# Pde1b (Dual specificity calcium/calmodulin-dependent 3',5'-cyclic nucleotide phosphodiesterase 1B) in Rattus norvegicus

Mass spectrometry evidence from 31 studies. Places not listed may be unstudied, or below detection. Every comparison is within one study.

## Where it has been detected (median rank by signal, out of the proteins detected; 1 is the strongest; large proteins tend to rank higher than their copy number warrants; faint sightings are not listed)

- nucleus accumbens; rank 310 of 5900 (2 studies, 280 to 330)
- medial prefrontal cortex; rank 720 of 4500 (1 study)
- medial amygdala; rank 750 of 4500 (1 study)
- brain; rank 750 of 3000 (8 studies, middle half 690 to 1600)
- lateral septum; rank 840 of 3800 (1 study)
- frontal cortex; rank 1100 of 5800 (2 studies, 900 to 1300)
- hippocampus; rank 1200 of 4200 (8 studies, middle half 960 to 1600)
- cerebral cortex; rank 1300 of 3900 (1 study)
- neocortex; rank 1200 of 3300 (1 study)
- spinal cord; rank 1600 of 5500 (4 studies, 1400 to 2900)
- visual cortex; rank 1100 of 1900 (1 study)
- neurointermediate lobe of pituitary; rank 2700 of 7400 (2 studies, 2100 to 3400)
- cerebellar white matter; rank 2300 of 4900 (1 study)
- cerebellum molecular layer; rank 3400 of 5100 (1 study)

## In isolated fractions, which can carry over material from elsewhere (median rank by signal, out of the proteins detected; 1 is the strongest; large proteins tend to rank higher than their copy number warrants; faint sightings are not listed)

- striatum, membranes; rank 220 of 2400 (1 study)
- frontal cortex, synaptosomes; rank 1700 of 6700 (1 study)

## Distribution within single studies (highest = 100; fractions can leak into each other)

- brain 100

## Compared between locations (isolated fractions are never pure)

- Rattus norvegicus | liver vs brain | quantified only in brain (n=8, technical repeats)